Title: YNL234W, Uncharacterized globin-like protein YNL234W, Saccharomyces cerevisiae [P53857]

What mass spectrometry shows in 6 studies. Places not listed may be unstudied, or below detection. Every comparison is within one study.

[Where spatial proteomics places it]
cytosol  yeast cells

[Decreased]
Saccharomyces cerevisiae BY4741 cells | 2 h glycerol at 37°C vs glucose, wild type | 1.5-fold (n=4)

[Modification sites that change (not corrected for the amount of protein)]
S70 phosphorylation (P53857): Saccharomyces cerevisiae cells grown in synthetic dextrose complete medium | rapamycin for 1 h vs untreated, in npr1 deletion cells | 1.7-fold lower (n=3)
S82 phosphorylation (P53857): Saccharomyces cerevisiae wild-type cells grown in synthetic dextrose complete medium | nitrogen starvation vs exponential growth, wild type | 1.5-fold lower (n=6)
S85 phosphorylation (P53857): Saccharomyces cerevisiae wild-type cells grown in synthetic dextrose complete medium | nitrogen starvation vs exponential growth, wild type | 1.6-fold lower (n=6)
S85 phosphorylation (P53857): Saccharomyces cerevisiae BY4741 cells | starvation vs exponential growth | quantified only in Exponential (n=2)
S96 phosphorylation (P53857): Saccharomyces cerevisiae cells grown in SD medium | PKA inhibitor vs untreated, under heat shock | 4.4-fold higher (n=3)
S96 phosphorylation (P53857): Saccharomyces cerevisiae wild-type cells grown in synthetic dextrose complete medium | nitrogen starvation vs exponential growth, wild type | 1.8-fold higher (n=6)
T331 phosphorylation (P53857): Saccharomyces cerevisiae wild-type cells grown in synthetic dextrose complete medium | nitrogen starvation vs exponential growth, wild type | 2-fold lower (n=6)
T368 phosphorylation (P53857): Saccharomyces cerevisiae cells grown in synthetic dextrose complete medium | rapamycin for 1 h vs untreated, in npr1 deletion cells | 1.8-fold lower (n=3)